rps3, Small ribosomal subunit protein uS3c in Glycine max [Q2PMP7]

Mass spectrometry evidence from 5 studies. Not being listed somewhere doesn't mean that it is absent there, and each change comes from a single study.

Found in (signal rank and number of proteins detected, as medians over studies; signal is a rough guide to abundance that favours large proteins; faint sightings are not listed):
• leaf | no. 510 of 1900 (3 studies, 340 to 720)
• seed | no. 1400 of 3500 (1 study)
• root | no. 2600 of 5500 (1 study)

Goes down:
• low phosphate vs high phosphate [first trifoliate leaves of soybean (Williams 82) seedlings grown hydroponically]: 2.8-fold (n=3)